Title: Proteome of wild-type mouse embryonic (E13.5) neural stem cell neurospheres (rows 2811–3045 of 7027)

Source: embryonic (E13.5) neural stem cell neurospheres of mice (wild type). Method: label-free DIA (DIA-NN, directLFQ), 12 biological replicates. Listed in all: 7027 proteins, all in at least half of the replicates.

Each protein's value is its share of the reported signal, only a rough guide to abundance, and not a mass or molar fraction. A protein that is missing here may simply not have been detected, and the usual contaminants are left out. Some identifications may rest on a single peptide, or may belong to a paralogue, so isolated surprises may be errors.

2811. Necap2 (Adaptin ear-binding coat-associated protein 2) [Q9D1J1] [39 ppm]
2812. Mras (Ras-related protein M-Ras) [O08989] [39 ppm]
2813. Ints4 (Integrator complex subunit 4) [Q8CIM8] [38 ppm]
2814. Kdm5c (Lysine-specific demethylase 5C) [P41230] [38 ppm]
2815. Riox2 (Ribosomal oxygenase 2) [Q8CD15] [38 ppm]
2816. Vipas39 (Spermatogenesis-defective protein 39 homolog) [Q8BGQ1] [38 ppm]
2817. Trmt6 (tRNA (adenine(58)-N(1))-methyltransferase non-catalytic subunit TRM6) [Q8CE96] [38 ppm]
2818. Wdr6 (tRNA (34-2'-O)-methyltransferase regulator WDR6) [Q99ME2] [38 ppm]
2819. Snx4 (Sorting nexin-4) [Q91YJ2] [38 ppm]
2820. Ngly1 (Peptide-N(4)-(N-acetyl-beta-glucosaminyl)asparagine amidase) [Q9JI78] [38 ppm]
2821. Htra4 (Serine protease HTRA4) [A2RT60] [38 ppm]
2822. Ccdc102a (Coiled-coil domain-containing protein 102A) [Q3TMW1] [38 ppm, found in 11 of 12]
2823. Mrpl9 (Large ribosomal subunit protein bL9m) [Q99N94] [38 ppm]
2824. Eef1e1 (Eukaryotic translation elongation factor 1 epsilon-1) [Q9D1M4] [38 ppm]
2825. Phf3 (PHD finger protein 3) [B2RQG2] [38 ppm]
2826. Ppp4r2 (Serine/threonine-protein phosphatase 4 regulatory subunit 2) [Q0VGB7] [38 ppm]
2827. Utp15 (U3 small nucleolar RNA-associated protein 15 homolog) [Q8C7V3] [38 ppm]
2828. Mrpl38 (Large ribosomal subunit protein mL38) [Q8K2M0] [38 ppm]
2829. Ikbkb (Inhibitor of nuclear factor kappa-B kinase subunit beta) [O88351] [38 ppm]
2830. Kifap3 (Kinesin-associated protein 3) [P70188] [38 ppm]
2831. Naga (Alpha-N-acetylgalactosaminidase) [Q9QWR8] [38 ppm]
2832. Stau2 (Double-stranded RNA-binding protein Staufen homolog 2) [Q8CJ67] [38 ppm]
2833. Txndc9 (Thioredoxin domain-containing protein 9) [Q9CQ79] [38 ppm]
2834. Eloc (Elongin-C) [P83940] [38 ppm]
2835. Ddx24 (ATP-dependent RNA helicase DDX24) [Q9ESV0] [38 ppm]
2836. Pik3c2a (Phosphatidylinositol 4-phosphate 3-kinase C2 domain-containing subunit alpha) [Q61194] [38 ppm]
2837. Itga5 (Integrin alpha-5) [P11688] [38 ppm]
2838. Cog4 (Conserved oligomeric Golgi complex subunit 4) [Q8R1U1] [38 ppm]
2839. Morc2a (ATPase MORC2A) [Q69ZX6] [38 ppm]
2840. Ednrb (Endothelin receptor type B) [P48302] [38 ppm]
2841. Cox15 (Heme A synthase COX15) [Q8BJ03] [38 ppm]
2842. Cebpz (CCAAT/enhancer-binding protein zeta) [P53569] [38 ppm]
2843. Tyms (Thymidylate synthase) [P07607] [38 ppm]
2844. Tbcel (Tubulin-specific chaperone cofactor E-like protein) [Q8C5W3] [38 ppm]
2845. Mark3 (MAP/microtubule affinity-regulating kinase 3) [Q03141] [38 ppm]
2846. Sil1 (Nucleotide exchange factor SIL1) [Q9EPK6] [38 ppm]
2847. Gstm7 (Glutathione S-transferase Mu 7) [Q80W21] [38 ppm]
2848. Pde12 (2',5'-phosphodiesterase 12) [Q3TIU4] [38 ppm]
2849. Eif2b1 (Translation initiation factor eIF2B subunit alpha) [Q99LC8] [38 ppm]
2850. Ccz1 (Vacuolar fusion protein CCZ1 homolog) [Q8C1Y8] [38 ppm]
2851. Reep3 (Receptor expression-enhancing protein 3) [Q99KK1] [38 ppm]
2852. Cnot10 (CCR4-NOT transcription complex subunit 10) [Q8BH15] [38 ppm]
2853. Rlig1 (RNA ligase 1) [Q8BHN7] [38 ppm]
2854. Scaf11 (SR-related CTD-associated factor 11) [E9PZM7] [38 ppm]
2855. Syt11 (Synaptotagmin-11) [Q9R0N3] [38 ppm]
2856. Mrpl47 (Large ribosomal subunit protein uL29m) [Q8K2Y7] [37 ppm]
2857. Ralgapb (Ral GTPase-activating protein subunit beta) [Q8BQZ4] [37 ppm]
2858. Ints6 (Integrator complex subunit 6) [Q6PCM2] [37 ppm]
2859. Nedd4l (E3 ubiquitin-protein ligase NEDD4-like) [Q8CFI0] [37 ppm]
2860. Plbd2 (Putative phospholipase B-like 2) [Q3TCN2] [37 ppm]
2861. Lclat1 (Lysocardiolipin acyltransferase 1) [Q3UN02] [37 ppm]
2862. P2rx7 (P2X purinoceptor 7) [Q9Z1M0] [37 ppm]
2863. Trps1 (Zinc finger transcription factor Trps1) [Q925H1] [37 ppm]
2864. Ufc1 (Ubiquitin-fold modifier-conjugating enzyme 1) [Q9CR09] [37 ppm]
2865. Smap1 (Stromal membrane-associated protein 1) [Q91VZ6] [37 ppm]
2866. Xrcc1 (DNA repair protein XRCC1) [Q60596] [37 ppm]
2867. Gabarapl2 (Gamma-aminobutyric acid receptor-associated protein-like 2) [P60521] [37 ppm]
2868. Prmt7 (Protein arginine N-methyltransferase 7) [Q922X9] [37 ppm]
2869. Sec24d (SEC24 homolog D, COPII coat complex component) [Q6NXL1] [37 ppm]
2870. Zcchc8 (Zinc finger CCHC domain-containing protein 8) [Q9CYA6] [37 ppm]
2871. Eloa (Elongin-A) [Q8CB77] [37 ppm]
2872. Lyplal1 (Lysophospholipase-like protein 1) [Q3UFF7] [37 ppm]
2873. Mmab (Corrinoid adenosyltransferase MMAB) [Q9D273] [37 ppm]
2874. Zzef1 (Zinc finger ZZ-type and EF-hand domain-containing protein 1) [Q5SSH7] [37 ppm]
2875. Pafah1b3 (Platelet-activating factor acetylhydrolase IB subunit alpha1) [Q61205] [37 ppm]
2876. Virma (Protein virilizer homolog) [A2AIV2] [37 ppm]
2877. Mrpl21 (Large ribosomal subunit protein bL21m) [Q9D1N9] [37 ppm]
2878. Gpc6 (Glypican-6) [Q9R087] [37 ppm]
2879. Epb41l3 (Band 4.1-like protein 3) [Q9WV92] [37 ppm]
2880. Abhd17b (Alpha/beta hydrolase domain-containing protein 17B) [Q7M759] [37 ppm]
2881. Wdr5 (WD repeat-containing protein 5) [P61965] [37 ppm]
2882. Rufy1 (RUN and FYVE domain-containing protein 1) [Q8BIJ7] [37 ppm]
2883. Rp2 (Protein XRP2) [Q9EPK2] [37 ppm]
2884. Rbx1 (E3 ubiquitin-protein ligase RBX1) [P62878] [37 ppm]
2885. Mrpl22 (Large ribosomal subunit protein uL22m) [Q8BU88] [37 ppm]
2886. Ndufaf7 (Protein arginine methyltransferase NDUFAF7, mitochondrial) [Q9CWG8] [37 ppm]
2887. Cops7a (COP9 signalosome complex subunit 7a) [Q9CZ04] [37 ppm]
2888. Dnttip2 (Deoxynucleotidyltransferase terminal-interacting protein 2) [Q8R2M2] [37 ppm]
2889. Mre11 (Double-strand break repair protein MRE11) [Q61216] [37 ppm]
2890. Lars2 (Probable leucine--tRNA ligase, mitochondrial) [Q8VDC0] [37 ppm]
2891. Zpr1 (Zinc finger protein ZPR1) [Q62384] [37 ppm]
2892. Svil (Supervillin) [Q8K4L3] [37 ppm]
2893. Ampd3 (AMP deaminase 3) [O08739] [37 ppm]
2894. Chmp1a (Charged multivesicular body protein 1a) [Q921W0] [37 ppm]
2895. Jmy (Junction-mediating and -regulatory protein) [Q9QXM1] [37 ppm]
2896. Cd9 (CD9 antigen) [P40240] [37 ppm]
2897. Gosr1 (Golgi SNAP receptor complex member 1) [O88630] [37 ppm]
2898. Exosc2 (Exosome complex component RRP4) [Q8VBV3] [36 ppm]
2899. Agap1 (Arf-GAP with GTPase, ANK repeat and PH domain-containing protein 1) [Q8BXK8] [36 ppm]
2900. Ubap2 (Ubiquitin-associated protein 2) [Q91VX2] [36 ppm]
2901. Pelo (Protein pelota homolog) [Q80X73] [36 ppm]
2902. Wdr46 (WD repeat-containing protein 46) [Q9Z0H1] [36 ppm]
2903. Bcs1l (Mitochondrial chaperone BCS1) [Q9CZP5] [36 ppm]
2904. Atp6v0a2 (V-type proton ATPase 116 kDa subunit a 2) [P15920] [36 ppm]
2905. Wdr70 (WD repeat-containing protein 70) [Q3TWF6] [36 ppm]
2906. Psme2 (Proteasome activator complex subunit 2) [P97372] [36 ppm]
2907. Chid1 (Chitinase domain-containing protein 1) [Q922Q9] [36 ppm]
2908. Ppfibp2 (Liprin-beta-2) [O35711] [36 ppm]
2909. Degs1 (Sphingolipid delta(4)-desaturase DES1) [O09005] [36 ppm]
2910. Dtd1 (D-aminoacyl-tRNA deacylase 1) [Q9DD18] [36 ppm]
2911. Lypla2 (Acyl-protein thioesterase 2) [Q9WTL7] [36 ppm]
2912. Brd7 (Bromodomain-containing protein 7) [O88665] [36 ppm]
2913. Nup43 (Nucleoporin Nup43) [P59235] [36 ppm]
2914. Mrpl14 (Large ribosomal subunit protein uL14m) [Q9D1I6] [36 ppm]
2915. Ano10 (Anoctamin-10) [Q8BH79] [36 ppm]
2916. Pold3 (DNA polymerase delta subunit 3) [Q9EQ28] [36 ppm]
2917. Smap2 (Stromal membrane-associated protein 2) [Q7TN29] [36 ppm]
2918. Chmp2a (Charged multivesicular body protein 2a) [Q9DB34] [36 ppm]
2919. Wasf1 (Actin-binding protein WASF1) [Q8R5H6] [36 ppm]
2920. Tmlhe (Trimethyllysine dioxygenase, mitochondrial) [Q91ZE0] [36 ppm]
2921. Nav1 (Neuron navigator 1) [Q8CH77] [36 ppm]
2922. Gsk3a/Gsk3b (Glycogen synthase kinase-3 alpha) [Q2NL51] [36 ppm]
2923. Zc3hc1 (Zinc finger C3HC-type protein 1) [Q80YV2] [36 ppm]
2924. Rtf1 (RNA polymerase-associated protein RTF1 homolog) [A2AQ19] [36 ppm]
2925. Adgrl3 (Adhesion G protein-coupled receptor L3) [Q80TS3] [36 ppm]
2926. Naa30 (N-alpha-acetyltransferase 30) [Q8CES0] [36 ppm]
2927. Rprd2 (Regulation of nuclear pre-mRNA domain-containing protein 2) [Q6NXI6] [36 ppm]
2928. Rprd1b (Regulation of nuclear pre-mRNA domain-containing protein 1B) [Q9CSU0] [36 ppm]
2929. Aars2 (Alanine--tRNA ligase, mitochondrial) [Q14CH7] [36 ppm]
2930. Tbc1d4 (TBC1 domain family member 4) [Q8BYJ6] [36 ppm]
2931. Akr1b7 (Aldo-keto reductase family 1 member B7) [P21300] [36 ppm]
2932. Rnf14 (E3 ubiquitin-protein ligase RNF14) [Q9JI90] [36 ppm]
2933. Elavl3 (ELAV-like protein 3) [Q60900] [35 ppm]
2934. Pafah1b2 (Platelet-activating factor acetylhydrolase IB subunit alpha2) [Q61206] [35 ppm]
2935. Kpna1 (Importin subunit alpha-5) [Q60960] [35 ppm]
2936. Pisd (Phosphatidylserine decarboxylase proenzyme, mitochondrial) [Q8BSF4] [35 ppm]
2937. Rab12 (Ras-related protein Rab-12) [P35283] [35 ppm]
2938. Ppil1 (Peptidyl-prolyl cis-trans isomerase-like 1) [Q9D0W5] [35 ppm]
2939. Trappc10 (Trafficking protein particle complex subunit 10) [Q3TLI0] [35 ppm]
2940. Cdc42ep4 (Cdc42 effector protein 4) [Q9JM96] [35 ppm]
2941. Pcmt1 (Protein-L-isoaspartate(D-aspartate) O-methyltransferase) [P23506] [35 ppm]
2942. Ghitm (Growth hormone-inducible transmembrane protein) [Q91VC9] [35 ppm]
2943. Gga1 (ADP-ribosylation factor-binding protein GGA1) [Q8R0H9] [35 ppm]
2944. Agpat4 (1-acyl-sn-glycerol-3-phosphate acyltransferase delta) [Q8K4X7] [35 ppm]
2945. Arap1 (Arf-GAP with Rho-GAP domain, ANK repeat and PH domain-containing protein 1) [Q4LDD4] [35 ppm]
2946. Timm29 (Mitochondrial import inner membrane translocase subunit Tim29) [Q8BGX2] [35 ppm]
2947. Akap9 (A-kinase anchor protein 9) [Q70FJ1] [35 ppm]
2948. Tbl1xr1/Tbl1x (F-box-like/WD repeat-containing protein TBL1XR1) [Q8BHJ5] [35 ppm]
2949. Mrpl46 (Large ribosomal subunit protein mL46) [Q9EQI8] [35 ppm]
2950. Mmp15 (Matrix metalloproteinase-15) [O54732] [35 ppm]
2951. Ahsa2 (Activator of 90 kDa heat shock protein ATPase homolog 2) [Q8N9S3] [35 ppm]
2952. Map3k4 (Mitogen-activated protein kinase kinase kinase 4) [O08648] [35 ppm]
2953. Lrrfip1 (Leucine-rich repeat flightless-interacting protein 1) [Q3UZ39] [35 ppm]
2954. Vars2 (Valine--tRNA ligase, mitochondrial) [Q3U2A8] [35 ppm]
2955. Tut7 (Terminal uridylyltransferase 7) [Q5BLK4] [35 ppm]
2956. Arf6 (ADP-ribosylation factor 6) [P62331] [35 ppm]
2957. Mrps28 (Small ribosomal subunit protein bS1m) [Q9CY16] [35 ppm]
2958. Cwc15 (Spliceosome-associated protein CWC15 homolog) [Q9JHS9] [35 ppm]
2959. Atpaf1 (ATP synthase mitochondrial F1 complex assembly factor 1) [Q811I0] [35 ppm]
2960. Eps15l1 (Epidermal growth factor receptor substrate 15-like 1) [Q60902] [35 ppm]
2961. Fam210a (Protein FAM210A) [Q8BGY7] [35 ppm]
2962. Map3k19 (Mitogen-activated protein kinase kinase kinase 19) [E9Q3S4] [35 ppm]
2963. Rpf2 (Ribosome production factor 2 homolog) [Q9JJ80] [35 ppm]
2964. Paf1 (RNA polymerase II-associated factor 1 homolog) [Q8K2T8] [35 ppm]
2965. Tnks1bp1 (182 kDa tankyrase-1-binding protein) [P58871] [35 ppm]
2966. Pld1 (Phospholipase D1) [Q9Z280] [35 ppm, found in 11 of 12]
2967. Ndufb3 (NADH dehydrogenase [ubiquinone] 1 beta subcomplex subunit 3) [Q9CQZ6] [35 ppm]
2968. Arl1 (ADP-ribosylation factor-like protein 1) [P61211] [35 ppm]
2969. Trappc11 (Trafficking protein particle complex subunit 11) [B2RXC1] [35 ppm]
2970. Tollip (Toll-interacting protein) [Q9QZ06] [35 ppm]
2971. Acot2 (Acyl-coenzyme A thioesterase 2, mitochondrial) [Q9QYR9] [35 ppm]
2972. Manba (Beta-mannosidase) [Q8K2I4] [35 ppm]
2973. Armcx3 (Armadillo repeat-containing X-linked protein 3) [Q8BHS6] [35 ppm]
2974. Uba5 (Ubiquitin-like modifier-activating enzyme 5) [Q8VE47] [35 ppm]
2975. Lamtor3 (Ragulator complex protein LAMTOR3) [O88653] [35 ppm]
2976. Rbm27 (RNA-binding protein 27) [Q5SFM8] [35 ppm]
2977. Ralgapa1 (Ral GTPase-activating protein subunit alpha-1) [Q6GYP7] [35 ppm]
2978. Dock4 (Dedicator of cytokinesis protein 4) [P59764] [35 ppm]
2979. Prmt3 (Protein arginine N-methyltransferase 3) [Q922H1] [35 ppm]
2980. Mob4 (MOB-like protein phocein) [Q6PEB6] [35 ppm]
2981. Ergic1 (Endoplasmic reticulum-Golgi intermediate compartment protein 1) [Q9DC16] [34 ppm]
2982. Kdm5b (Lysine-specific demethylase 5B) [Q80Y84] [34 ppm]
2983. Cirbp (Cold-inducible RNA-binding protein) [P60824] [34 ppm]
2984. Ecsit (Evolutionarily conserved signaling intermediate in Toll pathway, mitochondrial) [Q9QZH6] [34 ppm]
2985. Arnt2 (Aryl hydrocarbon receptor nuclear translocator 2) [Q61324] [34 ppm]
2986. Gab1 (GRB2-associated-binding protein 1) [Q9QYY0] [34 ppm]
2987. Nkx2-6 (Homeobox protein Nkx-2.6) [P43688] [34 ppm, found in 10 of 12]
2988. Poglut1 (Protein O-glucosyltransferase 1) [Q8BYB9] [34 ppm]
2989. Mtpap (Poly(A) RNA polymerase, mitochondrial) [Q9D0D3] [34 ppm]
2990. Mprip (Myosin phosphatase Rho-interacting protein) [P97434] [34 ppm]
2991. Ttc5 (Tetratricopeptide repeat protein 5) [Q99LG4] [34 ppm]
2992. Ncbp3 (Nuclear cap-binding protein subunit 3) [Q8BZR9] [34 ppm]
2993. Gar1 (H/ACA ribonucleoprotein complex subunit 1) [Q9CY66] [34 ppm]
2994. Inpp1 (Inositol polyphosphate 1-phosphatase) [P49442] [34 ppm]
2995. Sbf2 (Myotubularin-related protein 13) [E9PXF8] [34 ppm]
2996. Erlec1 (Endoplasmic reticulum lectin 1) [Q8VEH8] [34 ppm]
2997. Lrch2 (Leucine-rich repeat and calponin homology domain-containing protein 2) [Q3UMG5] [34 ppm]
2998. Osbpl9 (Oxysterol-binding protein-related protein 9) [A2A8Z1] [34 ppm]
2999. Fv4 (Retrovirus-related Env polyprotein from Fv-4 locus) [P11370] [34 ppm]
3000. Rab6b (Ras-related protein Rab-6B) [P61294] [34 ppm]
3001. Nol6 (Nucleolar protein 6) [Q8R5K4] [34 ppm]
3002. Jam2 (Junctional adhesion molecule B) [Q9JI59] [34 ppm]
3003. Ctdp1 (RNA polymerase II subunit A C-terminal domain phosphatase) [Q7TSG2] [34 ppm]
3004. Lsg1 (Large subunit GTPase 1 homolog) [Q3UM18] [34 ppm]
3005. Dnajc19 (Mitochondrial import inner membrane translocase subunit TIM14) [Q9CQV7] [34 ppm]
3006. Psmf1 (Proteasome inhibitor PI31 subunit) [Q8BHL8] [34 ppm]
3007. Extl2 (Exostosin-like 2) [Q9ES89] [34 ppm]
3008. Tusc3 (Dolichyl-diphosphooligosaccharide--protein glycosyltransferase subunit TUSC3) [Q8BTV1] [34 ppm]
3009. Npm3 (Nucleoplasmin-3) [Q9CPP0] [34 ppm]
3010. Tomm20 (Mitochondrial import receptor subunit TOM20 homolog) [Q9DCC8] [34 ppm]
3011. Fn3krp (Ketosamine-3-kinase) [Q8K274] [34 ppm]
3012. Vps13d (Vacuolar protein sorting 13D) [B1ART2] [34 ppm]
3013. Slc4a7 (Sodium bicarbonate cotransporter 3) [Q8BTY2] [34 ppm]
3014. Pin4 (Peptidyl-prolyl cis-trans isomerase NIMA-interacting 4) [Q9CWW6] [34 ppm]
3015. Cacna2d1 (Voltage-dependent calcium channel subunit alpha-2/delta-1) [O08532] [34 ppm]
3016. Smarca2 (SWI/SNF-related matrix-associated actin-dependent regulator of chromatin subfamily A member 2) [Q6DIC0] [34 ppm]
3017. Bptf (Bromodomain PHD finger transcription factor) [A2A654] [34 ppm]
3018. Rbm19 (Probable RNA-binding protein 19) [Q8R3C6] [34 ppm]
3019. Arap2 (Arf-GAP with Rho-GAP domain, ANK repeat and PH domain-containing protein 2) [Q8BZ05] [34 ppm]
3020. Wdr43 (WD repeat-containing protein 43) [Q6ZQL4] [34 ppm]
3021. Cept1 (Choline/ethanolaminephosphotransferase 1) [Q8BGS7] [34 ppm]
3022. Trappc2l (Trafficking protein particle complex subunit 2-like protein) [Q9JME7] [34 ppm]
3023. Stom (Stomatin) [P54116] [34 ppm]
3024. Slc7a1 (High affinity cationic amino acid transporter 1) [Q09143] [34 ppm]
3025. Bcr (Breakpoint cluster region protein) [Q6PAJ1] [34 ppm]
3026. Cadps (Calcium-dependent secretion activator 1) [Q80TJ1] [34 ppm]
3027. Ehmt1 (Histone-lysine N-methyltransferase EHMT1) [Q5DW34] [34 ppm]
3028. Spcs3 (Signal peptidase complex subunit 3) [Q6ZWQ7] [34 ppm]
3029. Sh3bgrl3 (SH3 domain-binding glutamic acid-rich-like protein 3) [Q91VW3] [33 ppm]
3030. Kdm4b (Lysine-specific demethylase 4B) [Q91VY5] [33 ppm]
3031. Hs2st1 (Heparan sulfate 2-O-sulfotransferase 1) [Q8R3H7] [33 ppm]
3032. Smpd1 (Sphingomyelin phosphodiesterase) [Q04519] [33 ppm]
3033. Rab8a (Ras-related protein Rab-8A) [P55258] [33 ppm]
3034. Kgd4 (Alpha-ketoglutarate dehydrogenase component 4) [Q9CQX8] [33 ppm]
3035. Abhd16a (Phosphatidylserine lipase ABHD16A) [Q9Z1Q2] [33 ppm]
3036. Acox3 (Peroxisomal acyl-coenzyme A oxidase 3) [Q9EPL9] [33 ppm]
3037. Smad4 (Mothers against decapentaplegic homolog 4) [P97471] [33 ppm]
3038. Trappc9 (Trafficking protein particle complex subunit 9) [Q3U0M1] [33 ppm]
3039. Septin10 (Septin-10) [Q8C650] [33 ppm]
3040. Lpcat1 (Lysophosphatidylcholine acyltransferase 1) [Q3TFD2] [33 ppm]
3041. Syt9 (Synaptotagmin-9) [Q9R0N9] [33 ppm, found in 11 of 12]
3042. Sall2 (Sal-like protein 2) [Q9QX96] [33 ppm]
3043. Add2 (Beta-adducin) [Q9QYB8] [33 ppm]
3044. Polr2e (DNA-directed RNA polymerases I, II, and III subunit RPABC1) [Q80UW8] [33 ppm]
3045. Adam9 (Disintegrin and metalloproteinase domain-containing protein 9) [Q61072] [33 ppm]